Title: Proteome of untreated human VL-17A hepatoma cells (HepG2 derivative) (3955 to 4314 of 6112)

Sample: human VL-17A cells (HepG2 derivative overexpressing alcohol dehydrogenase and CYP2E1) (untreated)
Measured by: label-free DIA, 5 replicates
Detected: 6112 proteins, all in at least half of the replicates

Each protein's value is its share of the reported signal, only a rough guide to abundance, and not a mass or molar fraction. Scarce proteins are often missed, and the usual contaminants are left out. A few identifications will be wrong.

3955. Guanine nucleotide-binding protein G(I)/G(S)/G(T) subunit beta-2 (GNB2)  18 ppm
3956. Transmembrane protein 120A (TMEM120A)  18 ppm
3957. Serine/threonine-protein kinase 25 (STK25)  18 ppm
3958. Pre-mRNA cleavage complex 2 protein Pcf11 (PCF11)  18 ppm
3959. Vacuolar-sorting protein SNF8 (SNF8)  18 ppm
3960. BLOC-1-related complex subunit 8 (BORCS8)  18 ppm
3961. Glucocorticoid modulatory element-binding protein 2 (GMEB2)  18 ppm
3962. TATA box-binding protein-associated factor RNA polymerase I subunit D (TAF1D)  18 ppm
3963. Endonuclease/exonuclease/phosphatase family domain-containing protein 1 (EEPD1)  17 ppm
3964. Zinc finger protein 787 (ZNF787)  17 ppm
3965. Oxysterol-binding protein-related protein 9 (OSBPL9)  17 ppm
3966. Dystroglycan 1 (DAG1)  17 ppm
3967. Thiol S-methyltransferase TMT1B (TMT1B)  17 ppm
3968. N-terminal kinase-like protein (SCYL1)  17 ppm
3969. Guanine nucleotide-binding protein subunit alpha-11 (GNA11)  17 ppm
3970. Ataxin-2 (ATXN2)  17 ppm
3971. Phosphatidate cytidylyltransferase, mitochondrial (TAMM41)  17 ppm
3972. Autophagy-related protein 16-1 (ATG16L1)  17 ppm
3973. Probable cysteine--tRNA ligase, mitochondrial (CARS2)  17 ppm
3974. 40S small subunit processome assembly factor 1 (FSAF1)  17 ppm
3975. Gem-associated protein 2 (GEMIN2)  17 ppm
3976. DNA replication complex GINS protein PSF1 (GINS1)  17 ppm
3977. Protein arginine N-methyltransferase 3 (PRMT3)  17 ppm
3978. Exosome complex component RRP45 (EXOSC9)  17 ppm
3979. Serine/threonine-protein phosphatase 2A 55 kDa regulatory subunit B alpha isoform (PPP2R2A)  17 ppm
3980. Heterogeneous nuclear ribonucleoprotein L-like (HNRNPLL)  17 ppm
3981. Pre-mRNA-splicing factor 38B (PRPF38B)  17 ppm
3982. Oxysterol-binding protein-related protein 11 (OSBPL11)  17 ppm
3983. Transmembrane and ubiquitin-like domain-containing protein 1 (TMUB1)  17 ppm
3984. Nuclear factor of activated T-cells 5 (NFAT5)  17 ppm
3985. Charged multivesicular body protein 6 (CHMP6)  17 ppm
3986. Receptor expression-enhancing protein 5 (REEP5)  17 ppm
3987. Tetratricopeptide repeat protein 5 (TTC5)  17 ppm
3988. Mitochondrial enolase superfamily member 1 (ENOSF1)  17 ppm
3989. FAS-associated factor 1 (FAF1)  17 ppm
3990. Zinc finger protein 512B (ZNF512B)  17 ppm
3991. Putative lipid scramblase CLPTM1 (CLPTM1)  17 ppm
3992. Protein LSM14 homolog A (LSM14A)  17 ppm
3993. Retinitis pigmentosa 9 protein (RP9)  17 ppm
3994. Rab GTPase-activating protein 1 (RABGAP1)  17 ppm
3995. Kinesin-like protein KIF18B (KIF18B)  17 ppm
3996. NF-kappa-B essential modulator (IKBKG)  17 ppm
3997. Ribosome biogenesis protein WDR12 (WDR12)  17 ppm
3998. Pseudouridylate synthase PUS7L (PUS7L)  17 ppm
3999. RNA polymerase II subunit A C-terminal domain phosphatase SSU72 (SSU72)  17 ppm
4000. Rho guanine nucleotide exchange factor 18 (ARHGEF18)  17 ppm
4001. Elongator complex protein 2 (ELP2)  17 ppm
4002. Proline-rich protein 14 (PRR14)  17 ppm
4003. Alpha-ketoglutarate-dependent dioxygenase FTO (FTO)  17 ppm
4004. Pleckstrin homology-like domain family A member 3 (PHLDA3)  17 ppm
4005. Histone PARylation factor 1 (HPF1)  17 ppm
4006. Amine oxidase [flavin-containing] A (MAOA)  17 ppm
4007. E3 ubiquitin-protein ligase RNF213 (RNF213)  17 ppm
4008. Lipoamide acyltransferase component of branched-chain alpha-keto acid dehydrogenase complex, mitochondrial (DBT)  17 ppm
4009. Dixin (DIXDC1)  17 ppm
4010. Coilin (COIL)  17 ppm
4011. DDB1- and CUL4-associated factor 1 (DCAF1)  17 ppm
4012. Mesoderm induction early response protein 1 (MIER1)  17 ppm
4013. NF-kappa-B inhibitor beta (NFKBIB)  17 ppm
4014. Katanin p60 ATPase-containing subunit A1 (KATNA1)  17 ppm
4015. M-phase inducer phosphatase 3 (CDC25C)  17 ppm
4016. Uridine-cytidine kinase-like 1 (UCKL1)  17 ppm
4017. Testis-expressed protein 264 (TEX264)  17 ppm
4018. Dual specificity mitogen-activated protein kinase kinase 7 (MAP2K7)  17 ppm
4019. Integrator complex subunit 7 (INTS7)  17 ppm
4020. 3-phosphoinositide-dependent protein kinase 1 (PDPK1)  17 ppm
4021. Acyl-coenzyme A thioesterase THEM4 (THEM4)  17 ppm
4022. Epithelial cell adhesion molecule (EPCAM)  17 ppm
4023. Uncharacterized protein C15orf39 (C15orf39)  17 ppm
4024. Ribosome production factor 2 homolog (RPF2)  17 ppm
4025. DNL-type zinc finger protein (DNLZ)  17 ppm
4026. Vesicular integral-membrane protein VIP36 (LMAN2)  17 ppm
4027. E3 ubiquitin-protein ligase TRIM4 (TRIM4)  17 ppm
4028. SWI/SNF-related matrix-associated actin-dependent regulator of chromatin subfamily A-like protein 1 (SMARCAL1)  17 ppm
4029. ADP-ribosylation factor-like protein 6-interacting protein 4 (ARL6IP4)  17 ppm
4030. DNA repair protein XRCC4 (XRCC4)  17 ppm
4031. Ashwin (C2orf49)  17 ppm
4032. E3 ubiquitin-protein transferase MAEA (MAEA)  17 ppm
4033. ATP-dependent DNA/RNA helicase DHX36 (DHX36)  17 ppm
4034. Corepressor interacting with RBPJ 1 (CIR1)  17 ppm
4035. TNFAIP3-interacting protein 1 (TNIP1)  17 ppm
4036. Squalene monooxygenase (SQLE)  17 ppm
4037. RCC1-like G exchanging factor-like protein (RCC1L)  17 ppm
4038. Alpha-globin transcription factor CP2 (TFCP2)  17 ppm
4039. Protein Smaug homolog 2 (SAMD4B)  17 ppm
4040. E3 ubiquitin-protein ligase TRIM21 (TRIM21)  17 ppm
4041. R3H domain-containing protein 1 (R3HDM1)  17 ppm
4042. Vacuolar protein sorting-associated protein 16 homolog (VPS16)  17 ppm
4043. Syntaxin-6 (STX6)  17 ppm
4044. Nucleolar pre-ribosomal-associated protein 1 (URB1)  17 ppm
4045. Carbonic anhydrase 5A, mitochondrial (CA5A)  17 ppm
4046. Betaine--homocysteine S-methyltransferase 1 (BHMT)  17 ppm
4047. Protein MTSS 2 (MTSS2)  17 ppm
4048. Protein max (MAX)  17 ppm
4049. Ubiquitin-like protein 7 (UBL7)  17 ppm
4050. G protein-regulated inducer of neurite outgrowth 1 (GPRIN1)  17 ppm
4051. Gamma-aminobutyric acid receptor-associated protein-like 2 (GABARAPL2)  17 ppm
4052. Integrator complex subunit 14 (INTS14)  17 ppm
4053. Oxysterol-binding protein-related protein 2 (OSBPL2)  17 ppm
4054. Fibrinogen-like protein 1 (FGL1)  17 ppm
4055. E2F-associated phosphoprotein (EAPP)  16 ppm
4056. Kinesin-like protein KIFC1 (KIFC1)  16 ppm
4057. Ragulator complex protein LAMTOR5 (LAMTOR5)  16 ppm
4058. Putative ATP-dependent RNA helicase DHX57 (DHX57)  16 ppm
4059. Serine/threonine-protein kinase PAK 1 (PAK1)  16 ppm
4060. Serine/arginine repetitive matrix protein 1 (SRRM1)  16 ppm
4061. [F-actin]-monooxygenase MICAL3 (MICAL3)  16 ppm
4062. RNA demethylase ALKBH5 (ALKBH5)  16 ppm
4063. mRNA-decapping enzyme 1B (DCP1B)  16 ppm
4064. GPI-anchor transamidase component PIGT (PIGT)  16 ppm
4065. Protein NDRG4 (NDRG4)  16 ppm
4066. Rab3 GTPase-activating protein non-catalytic subunit (RAB3GAP2)  16 ppm
4067. E3 ubiquitin-protein ligase NEDD4-like (NEDD4L)  16 ppm
4068. E3 ubiquitin-protein ligase TRIM33 (TRIM33)  16 ppm
4069. Dedicator of cytokinesis protein 1 (DOCK1)  16 ppm
4070. Cullin-4A (CUL4A)  16 ppm
4071. Serine racemase (SRR)  16 ppm
4072. NF-X1-type zinc finger protein NFXL1 (NFXL1)  16 ppm
4073. Conserved oligomeric Golgi complex subunit 2 (COG2)  16 ppm
4074. Glutamine amidotransferase-like class 1 domain-containing protein 1 (GATD1)  16 ppm
4075. Vacuolar protein sorting-associated protein 53 homolog (VPS53)  16 ppm
4076. Charged multivesicular body protein 4c (CHMP4C)  16 ppm
4077. Egl nine homolog 1 (EGLN1)  16 ppm
4078. Synergin gamma (SYNRG)  16 ppm
4079. Splicing factor C9orf78 (C9orf78)  16 ppm
4080. E3 ubiquitin-protein ligase CBL (CBL)  16 ppm
4081. Coiled-coil domain-containing protein 186 (CCDC186)  16 ppm
4082. Hematopoietically-expressed homeobox protein HHEX (HHEX)  16 ppm
4083. SUN domain-containing protein 1 (SUN1)  16 ppm
4084. Ribonucleoside-diphosphate reductase subunit M2 (RRM2)  16 ppm
4085. Mediator of RNA polymerase II transcription subunit 9 (MED9)  16 ppm
4086. Cilia- and flagella-associated protein 20 (CFAP20)  16 ppm
4087. Retinoblastoma-associated protein (RB1)  16 ppm
4088. Small acidic protein (SMAP)  16 ppm
4089. Macoilin (MACO1)  16 ppm
4090. DnaJ homolog subfamily C member 12 (DNAJC12)  16 ppm
4091. Hepatocyte nuclear factor 6 (ONECUT1)  16 ppm
4092. Transcription factor 20 (TCF20)  16 ppm
4093. Lysine-specific demethylase 5A (KDM5A)  16 ppm
4094. NADH dehydrogenase [ubiquinone] 1 alpha subcomplex assembly factor 4 (NDUFAF4)  16 ppm
4095. TGF-beta-activated kinase 1 and MAP3K7-binding protein 2 (TAB2)  16 ppm
4096. Ubiquitin-associated domain-containing protein 1 (UBAC1)  16 ppm
4097. NADH dehydrogenase [ubiquinone] iron-sulfur protein 2, mitochondrial (NDUFS2)  16 ppm
4098. Protein FRA10AC1 (FRA10AC1)  16 ppm
4099. Citron Rho-interacting kinase (CIT)  16 ppm
4100. CWF19-like protein 1 (CWF19L1)  16 ppm
4101. Endoplasmic reticulum aminopeptidase 2 (ERAP2)  16 ppm
4102. WASH complex subunit 2A (WASHC2A)  16 ppm
4103. Kinetochore-associated protein NSL1 homolog (NSL1)  16 ppm
4104. Forkhead box protein P1 (FOXP1)  16 ppm
4105. Mitochondrial ribonuclease P catalytic subunit (PRORP)  16 ppm
4106. tRNA pseudouridine synthase-like 1 (PUSL1)  16 ppm
4107. ATP synthase mitochondrial F1 complex assembly factor 1 (ATPAF1)  16 ppm
4108. Zinc finger protein 800 (ZNF800)  16 ppm
4109. Plasma membrane calcium-transporting ATPase 2 (ATP2B2)  16 ppm
4110. Interferon-stimulated 20 kDa exonuclease-like 2 (ISG20L2)  16 ppm
4111. FERM domain-containing protein 8 (FRMD8)  16 ppm
4112. Acetyl-coenzyme A synthetase, cytoplasmic (ACSS2)  16 ppm
4113. Zinc finger protein 219 (ZNF219)  16 ppm
4114. A-kinase anchor protein 12 (AKAP12)  16 ppm
4115. Apoptosis regulatory protein Siva (SIVA1)  16 ppm
4116. Homologous-pairing protein 2 homolog (PSMC3IP)  16 ppm
4117. Alpha-aminoadipic semialdehyde synthase, mitochondrial (AASS)  16 ppm
4118. E3 ubiquitin-protein ligase TRIM32 (TRIM32)  16 ppm
4119. RILP-like protein 1 (RILPL1)  16 ppm
4120. Conserved oligomeric Golgi complex subunit 6 (COG6)  16 ppm
4121. Zinc finger protein 443 (ZNF443)  16 ppm
4122. Carboxypeptidase E (CPE)  16 ppm
4123. Progranulin (GRN)  16 ppm
4124. Muscleblind-like protein 3 (MBNL3)  16 ppm
4125. Serine/threonine-protein kinase RIO1 (RIOK1)  16 ppm
4126. Protein O-mannosyl-transferase TMTC3 (TMTC3)  16 ppm
4127. G protein pathway suppressor 2 (GPS2)  16 ppm
4128. Segment polarity protein dishevelled homolog DVL-2 (DVL2)  16 ppm
4129. DNA topoisomerase 3-alpha (TOP3A)  16 ppm
4130. GA-binding protein alpha chain (GABPA)  16 ppm
4131. Neurabin-2 (PPP1R9B)  16 ppm
4132. Induced myeloid leukemia cell differentiation protein Mcl-1 (MCL1)  16 ppm
4133. Prothymosin alpha (PTMA)  16 ppm
4134. Derlin-1 (DERL1)  16 ppm
4135. Protein RER1 (RER1)  16 ppm
4136. Pleckstrin homology-like domain family B member 3 (PHLDB3)  16 ppm
4137. SH3 domain-containing protein 19 (SH3D19)  16 ppm
4138. Lysosome membrane protein 2 (SCARB2)  16 ppm
4139. Methyl-CpG-binding domain protein 1 (MBD1)  16 ppm
4140. All trans-polyprenyl-diphosphate synthase PDSS1 (PDSS1)  16 ppm
4141. Cell migration-inducing and hyaluronan-binding protein (CEMIP)  16 ppm
4142. Ribosomal protein uL24-like (RPL26L1)  16 ppm
4143. Protein TMED8 (TMED8)  16 ppm
4144. Glycogen debranching enzyme (AGL)  16 ppm
4145. Histone-lysine N-methyltransferase EZH2 (EZH2)  16 ppm
4146. Lipoyl synthase, mitochondrial (LIAS)  16 ppm
4147. Copper-transporting ATPase 2 (ATP7B)  16 ppm
4148. Protein phosphatase 1H (PPM1H)  16 ppm
4149. Centrosomal protein of 170 kDa protein B (CEP170B)  16 ppm
4150. ATP-dependent DNA helicase Q4 (RECQL4)  16 ppm
4151. tRNA-dihydrouridine(20) synthase [NAD(P)+]-like (DUS2)  16 ppm
4152. Translocon-associated protein subunit gamma (SSR3)  16 ppm
4153. Serpin B8 (SERPINB8)  16 ppm
4154. Plexin-A1 (PLXNA1)  15 ppm
4155. Serine/threonine-protein phosphatase 1 regulatory subunit 10 (PPP1R10)  15 ppm
4156. Thioredoxin, mitochondrial (TXN2)  15 ppm
4157. Caveolae-associated protein 2 (CAVIN2)  15 ppm
4158. Microtubule-associated protein 1 light chain 3 beta 2 (MAP1LC3B2/MAP1LC3B)  15 ppm
4159. Nuclear factor of activated T-cells, cytoplasmic 2 (NFATC2)  15 ppm
4160. Rap1 GTPase-activating protein 1 (RAP1GAP)  15 ppm
4161. Ubiquitin domain-containing protein 1 (UBTD1)  15 ppm
4162. N(6)-adenosine-methyltransferase non-catalytic subunit METTL14 (METTL14)  15 ppm
4163. Aldehyde oxidase (AOX1)  15 ppm
4164. Alanyl-tRNA editing protein Aarsd1 (AARSD1)  15 ppm
4165. Membrane-associated guanylate kinase, WW and PDZ domain-containing protein 1 (MAGI1)  15 ppm
4166. Zinc finger protein 384 (ZNF384)  15 ppm
4167. DNA polymerase epsilon subunit 4 (POLE4)  15 ppm
4168. Structural maintenance of chromosomes protein 5 (SMC5)  15 ppm
4169. Casein kinase I isoform gamma-2 (CSNK1G2)  15 ppm
4170. Helicase SRCAP (SRCAP)  15 ppm
4171. Ribosome-recycling factor, mitochondrial (MRRF)  15 ppm
4172. S-adenosylhomocysteine hydrolase-like protein 1 (AHCYL1)  15 ppm
4173. UAP56-interacting factor (FYTTD1)  15 ppm
4174. Matrix remodeling-associated protein 8 (MXRA8)  15 ppm
4175. Meiosis regulator and mRNA stability factor 1 (MARF1)  15 ppm
4176. E3 ubiquitin-protein ligase UBR3 (UBR3)  15 ppm
4177. Akirin-2 (AKIRIN2)  15 ppm
4178. Zinc finger C2HC domain-containing protein 1A (ZC2HC1A)  15 ppm
4179. Diacylglycerol lipase-beta (DAGLB)  15 ppm
4180. Fidgetin-like protein 1 (FIGNL1)  15 ppm
4181. Cohesin subunit SA-1 (STAG1)  15 ppm
4182. DCN1-like protein 1 (DCUN1D1)  15 ppm
4183. cGMP-inhibited 3',5'-cyclic phosphodiesterase 3B (PDE3B)  15 ppm
4184. Disks large homolog 5 (DLG5)  15 ppm
4185. Cytochrome P450 2S1 (CYP2S1)  15 ppm
4186. Protein FAM118B (FAM118B)  15 ppm
4187. E1A-binding protein p400 (EP400)  15 ppm
4188. BTB/POZ domain-containing protein KCTD21 (KCTD21)  15 ppm
4189. MICOS complex subunit MIC13 (MICOS13)  15 ppm
4190. Transducin-like enhancer protein 3 (TLE3)  15 ppm
4191. General transcription factor 3C polypeptide 4 (GTF3C4)  15 ppm
4192. Beta-2-microglobulin (B2M)  15 ppm
4193. Iron-sulfur cluster assembly factor IBA57, mitochondrial (IBA57)  15 ppm
4194. Mitochondrial chaperone BCS1 (BCS1L)  15 ppm, detected in 4 of 5
4195. Protein Jade-3 (JADE3)  15 ppm
4196. Tonsoku-like protein (TONSL)  15 ppm
4197. Sphingosine kinase 1 (SPHK1)  15 ppm
4198. FAD synthase (FLAD1)  15 ppm
4199. Cyclin-dependent kinase 13 (CDK13)  15 ppm
4200. AP-2 complex subunit alpha-2 (AP2A2)  15 ppm
4201. Non-structural maintenance of chromosomes element 3 homolog (NSMCE3)  15 ppm
4202. Conserved oligomeric Golgi complex subunit 8 (COG8)  15 ppm
4203. Alternative protein MKKS (MKKS)  15 ppm
4204. TraB domain-containing protein (TRABD)  15 ppm
4205. Zinc finger CCCH-type antiviral protein 1-like (ZC3HAV1L)  15 ppm
4206. Arfaptin-2 (ARFIP2)  15 ppm
4207. RAD51-associated protein 1 (RAD51AP1)  15 ppm
4208. N-acetylglucosamine-6-phosphate deacetylase (AMDHD2)  15 ppm
4209. Protein PRR14L (PRR14L)  15 ppm
4210. Atypical kinase COQ8A, mitochondrial (COQ8A)  15 ppm
4211. Cytohesin-1 (CYTH1)  15 ppm
4212. mRNA export factor GLE1 (GLE1)  15 ppm
4213. Golgin subfamily A member 1 (GOLGA1)  15 ppm
4214. Grancalcin (GCA)  15 ppm
4215. Protein PAT1 homolog 1 (PATL1)  15 ppm
4216. Proline and serine-rich protein 2 (PROSER2)  15 ppm
4217. Steroid receptor RNA activator 1 (SRA1)  15 ppm
4218. Bifunctional polynucleotide phosphatase/kinase (PNKP)  15 ppm
4219. Mannose-binding protein C (MBL2)  15 ppm
4220. Nucleolar MIF4G domain-containing protein 1 (NOM1)  15 ppm
4221. BLOC-1-related complex subunit 5 (BORCS5)  15 ppm
4222. Protein C10 (C12orf57)  15 ppm
4223. Mitochondrial import inner membrane translocase subunit Tim23 (TIMM23)  15 ppm
4224. Histone H1.3 (H1-3)  15 ppm
4225. Acyl-CoA:lysophosphatidylglycerol acyltransferase 1 (LPGAT1)  15 ppm
4226. Bile acid-CoA:amino acid N-acyltransferase (BAAT)  15 ppm
4227. Protein PALS1 (PALS1)  15 ppm
4228. Serine/threonine-protein kinase tousled-like 2 (TLK2)  15 ppm
4229. E3 SUMO-protein ligase ZBED1 (ZBED1)  15 ppm
4230. TBC1 domain family member 10B (TBC1D10B)  15 ppm
4231. Mediator of RNA polymerase II transcription subunit 6 (MED6)  15 ppm
4232. Trafficking protein particle complex subunit 4 (TRAPPC4)  15 ppm
4233. Condensin complex subunit 3 (NCAPG)  15 ppm
4234. Histone H1.2 (H1-2)  15 ppm
4235. Dual specificity mitogen-activated protein kinase kinase 6 (MAP2K6)  15 ppm
4236. Queuine tRNA-ribosyltransferase accessory subunit 2 (QTRT2)  15 ppm
4237. Transcription factor MafF (MAFF)  15 ppm
4238. Ras association domain-containing protein 7 (RASSF7)  15 ppm
4239. Ubiquitin-conjugating enzyme E2 A (UBE2A)  15 ppm
4240. E3 ubiquitin-protein ligase UHRF2 (UHRF2)  15 ppm
4241. CAP-Gly domain-containing linker protein 2 (CLIP2)  15 ppm
4242. Folylpolyglutamate synthase, mitochondrial (FPGS)  15 ppm
4243. DNA-binding protein REPIN1 (REPIN1)  15 ppm
4244. cAMP-dependent protein kinase type I-beta regulatory subunit (PRKAR1B)  15 ppm
4245. tRNA (adenine(58)-N(1))-methyltransferase catalytic subunit TRMT61A (TRMT61A)  15 ppm
4246. Signal-induced proliferation-associated protein 1 (SIPA1)  15 ppm
4247. Proteasome maturation protein (POMP)  15 ppm
4248. Poly(A) RNA polymerase GLD2 (TENT2)  15 ppm
4249. Cytochrome c oxidase subunit 7A2, mitochondrial (COX7A2)  15 ppm
4250. Nucleus accumbens-associated protein 2 (NACC2)  15 ppm
4251. Acyl-coenzyme A thioesterase 8 (ACOT8)  15 ppm
4252. Exportin-7 (XPO7)  15 ppm
4253. Phosphatidylinositol-3,5-bisphosphate 3-phosphatase MTMR2 (MTMR2)  15 ppm
4254. Deoxyribonuclease TATDN1 (TATDN1)  15 ppm
4255. Rho guanine nucleotide exchange factor 2 (ARHGEF2)  15 ppm
4256. Bis(5'-adenosyl)-triphosphatase (FHIT)  15 ppm
4257. Rho guanine nucleotide exchange factor 11 (ARHGEF11)  15 ppm
4258. Phosphatidylinositol 4-phosphate 3-kinase C2 domain-containing subunit alpha (PIK3C2A)  15 ppm
4259. EPM2A-interacting protein 1 (EPM2AIP1)  15 ppm
4260. Cell surface glycoprotein MUC18 (MCAM)  15 ppm
4261. Cytoplasmic dynein 1 light intermediate chain 1 (DYNC1LI1)  15 ppm
4262. Neugrin (NGRN)  15 ppm
4263. Beta/gamma crystallin domain-containing protein 1 (CRYBG1)  15 ppm
4264. Phosphorylase b kinase gamma catalytic chain, liver/testis isoform (PHKG2)  15 ppm
4265. NF-kappa-B inhibitor-like protein 1 (NFKBIL1)  15 ppm
4266. Protein FAM8A1 (FAM8A1)  15 ppm
4267. Peroxisomal trans-2-enoyl-CoA reductase (PECR)  14 ppm
4268. Ras-associated and pleckstrin homology domains-containing protein 1 (RAPH1)  14 ppm
4269. Bromodomain-containing protein 2 (BRD2)  14 ppm
4270. BLOC-1-related complex subunit 6 (BORCS6)  14 ppm
4271. Cysteine-rich protein 2 (CRIP2)  14 ppm
4272. Vacuolar protein sorting-associated protein 37A (VPS37A)  14 ppm
4273. TBC1 domain family member 17 (TBC1D17)  14 ppm
4274. Dual specificity protein kinase CLK2 (CLK2)  14 ppm
4275. DnaJ homolog subfamily B member 12 (DNAJB12)  14 ppm
4276. Zinc finger protein 556 (ZNF556)  14 ppm
4277. Nucleolar and spindle-associated protein 1 (NUSAP1)  14 ppm
4278. Fibulin-1 (FBLN1)  14 ppm
4279. Centriolar coiled-coil protein of 110 kDa (CCP110)  14 ppm
4280. Chaperone Ric-8A (RIC8A)  14 ppm
4281. Ral GTPase-activating protein subunit beta (RALGAPB)  14 ppm
4282. Tudor domain-containing protein 3 (TDRD3)  14 ppm
4283. Cyclin-dependent kinase 7 (CDK7)  14 ppm
4284. Nucleolar protein 3 (NOL3)  14 ppm
4285. p53 and DNA damage-regulated protein 1 (PDRG1)  14 ppm
4286. Rho guanine nucleotide exchange factor 28 (ARHGEF28)  14 ppm
4287. Transcription initiation factor TFIID subunit 10 (TAF10)  14 ppm
4288. Glycerol-3-phosphate acyltransferase 3 (GPAT3)  14 ppm
4289. Sperm-associated antigen 6 (SPAG6)  14 ppm
4290. snRNA-activating protein complex subunit 4 (SNAPC4)  14 ppm
4291. Adapter SH3BGRL (SH3BGRL)  14 ppm
4292. Ubiquitin-conjugating enzyme E2 G2 (UBE2G2)  14 ppm
4293. FAD-dependent oxidoreductase domain-containing protein 1 (FOXRED1)  14 ppm
4294. Zinc finger protein 346 (ZNF346)  14 ppm
4295. RING-type E3 ubiquitin-protein ligase PPIL2 (PPIL2)  14 ppm
4296. Twinkle mtDNA helicase (TWNK)  14 ppm, detected in 4 of 5
4297. Pre-mRNA-splicing factor 18 (PRPF18)  14 ppm
4298. DISP complex protein LRCH3 (LRCH3)  14 ppm
4299. Golgi-specific brefeldin A-resistance guanine nucleotide exchange factor 1 (GBF1)  14 ppm
4300. Fermitin family homolog 1 (FERMT1)  14 ppm
4301. Anaphase-promoting complex subunit 7 (ANAPC7)  14 ppm
4302. Transcription factor E3 (TFE3)  14 ppm
4303. Formin-binding protein 1 (FNBP1)  14 ppm
4304. Putative peptidyl-tRNA hydrolase PTRHD1 (PTRHD1)  14 ppm
4305. Tumor necrosis factor receptor superfamily member 10B (TNFRSF10B)  14 ppm
4306. E3 ubiquitin-protein ligase MARCHF9 (MARCHF9)  14 ppm
4307. Unconventional myosin-XIX (MYO19)  14 ppm
4308. Smoothelin (SMTN)  14 ppm
4309. 2-(3-amino-3-carboxypropyl)histidine synthase subunit 1 (DPH1)  14 ppm
4310. Sarcolemmal membrane-associated protein (SLMAP)  14 ppm
4311. O-phosphoseryl-tRNA(Sec) selenium transferase (SEPSECS)  14 ppm
4312. Galactose-1-phosphate uridylyltransferase (GALT)  14 ppm
4313. 1-phosphatidylinositol 4,5-bisphosphate phosphodiesterase beta-3 (PLCB3)  14 ppm
4314. Serum amyloid A-4 protein (SAA4)  14 ppm